Uncharacterized protein YbjN (ybjN) in Escherichia coli [P0AAY6]

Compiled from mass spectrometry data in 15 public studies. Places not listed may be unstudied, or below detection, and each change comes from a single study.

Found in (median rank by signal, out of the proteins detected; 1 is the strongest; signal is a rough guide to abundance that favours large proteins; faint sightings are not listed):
• cultured cells (Escherichia coli with Escherichia phage hildybeyeler); no. 1100 of 2400 (1 study)
• cultured cells; no. 980 of 2000 (10 studies, middle half 760 to 1000)
• cultured cells (Escherichia coli with Escherichia virus T7); no. 1700 of 2700 (1 study)

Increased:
• Escherichia coli ATCC 25922 grown to early stationary phase in Mueller-Hinton broth | nitroxoline-resistant mutant M1 vs wild type | 4.1x (n=4)
• Escherichia coli ATCC 25922 grown to early stationary phase in Mueller-Hinton broth | nitroxoline-resistant mutant M10 vs wild type | 6.6x (n=4)
• Escherichia coli BW25113 cells grown in M9 minimal medium | glucose plus casamino acids vs glucose only, wild type | 1.8x (n=3)

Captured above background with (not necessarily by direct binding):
• soluble lysate of Escherichia coli on Ni-NTA columns | Resc4 pull-down vs column without bait | quantified only in Resc4 bait (n=2)